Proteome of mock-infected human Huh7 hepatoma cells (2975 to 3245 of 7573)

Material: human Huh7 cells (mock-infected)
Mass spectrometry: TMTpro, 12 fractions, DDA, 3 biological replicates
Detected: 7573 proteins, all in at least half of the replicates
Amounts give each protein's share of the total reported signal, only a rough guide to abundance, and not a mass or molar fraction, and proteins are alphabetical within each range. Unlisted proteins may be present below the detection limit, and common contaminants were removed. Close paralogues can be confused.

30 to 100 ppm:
AAMP
ABCB6
ABT1
ACP2
AFG2A
AGPAT1
AHCYL1
ANTXR2
AP3M1
AP3S1
APP
ARFGEF1
ARFIP2
ARL5B
ARMC1
ARSB
ATP2B4
ATP6AP2
ATP6V0A2
ATP7B
AURKB
BET1
BIRC6
BTAF1
C2orf72
CADM1
CAMK1
CCDC22
CCNT1
CCS
CD2BP2
CDC20
CEP55
CHAF1B
CHCHD6
CHMP1B
CIP2A
CNOT3
CNPY4
COG5
COG8
COPS7B
COQ5
CRELD2
CSRP1
CTDSPL2
CTH
CTSL
CUL5
DCK
DCPS
DCUN1D1
DDX28
DDX31
DHFR
DHX33
DLGAP5
DNAJB12
DNAJB14
DNAJC21
DPYSL5
DSN1
DYNC1LI2
EEF1A2
EIF4E2
ENDOG
EP400
EPB41L5
EPS15
ERCC2
ERCC6L
EXOC1
EXOC3
EXOC4
EXOC8
FAHD2A
FARS2
FDXR
FGFR4
FKBP15
FRAS1
GCLM
GINS3
GNAI2
GNE
GNG5
GPRIN1
GRN
GTF2H3
GUF1
H3C1
HDDC3
HMBS
HMG20A
ICE1
ICMT
IGF2
INCENP
INF2
INTS4
IPO11
IQGAP3
IQSEC1
ITGA1
ITPA
ITPR2
KCTD12
KIF20B
KIFC1
KIN
KMT2A
LIN7A
LLGL1
LNPK
LPGAT1
LRWD1
MAEA
MAP1S
MAPK14
MARK2
MECP2
MED14
METTL3
MINPP1
MMTAG2
MOB4
MORF4L2
MRPL20
MRPL24
MRPL30
MRPL50
MRPL53
MRPS11
MRPS18B
MT-ATP6
MT-CO1
MTA3
MTF2
MTPN
NAE1
NAGK
NAGLU
NCAPD3
NCBP3
NCDN
NDRG1
NDRG3
NDUFA5
NDUFAF3
NEFM
NELFA
NELFB
NELFCD
NEMP1
NENF
NEPRO
NFKB1
NIBAN2
NME6
NOP10
NOVA1
NSRP1
NSUN4
NTMT1
NTS
NUDCD1
NUDCD3
NUP42
OCRL
ORM1
OSBPL11
PARD6B
PATL1
PFDN4
PFKP
PHC2
PI4KA
PIH1D1
PIP5K1A
PITHD1
PLXNB1
POGLUT2
POLD3
POLR2C
POLR2K
PPIE
PPOX
PPP2R5D
PPP6R2
PRCC
PSMD9
PTDSS1
QNG1
QTRT2
RAB23
RABL3
RAD23A
RADX
RAI1
RARS2
RBIS
RBM15B
RBM45
RBMS1
RBX1
RCOR1
REV1
RINT1
RIOX1
RNASEH2B
RNF2
RNF213
SAP30
SAP30BP
SAR1B
SBF1
SCAF8
SCFD2
SDCBP
SEC24D
SELENOF
SEPHS1
SFXN4
SLC31A1
SLC33A1
SLC35B2
SNX17
SPART
SPTLC2
SPTLC3
SPTY2D1
SRPK2
SRSF10
SRSF2
STX3
SULT2A1
SUPT4H1
TAF9
TBCB
THYN1
TIMM29
TMEM167A
TMEM223
TMEM245
TNS3
TOR4A
TRAPPC8
TYMS
UBE2V2
UBE3C
UBQLN1
UFM1
UIMC1
UQCC2
USE1
VPS36
VPS4B
VPS52
VTI1B
WARS2
WDR55
WDR6
YIPF3
YRDC
YTHDF1
ZNF148
ZNF22
ZNF280C
ZNF318
ZNF512
ZNF593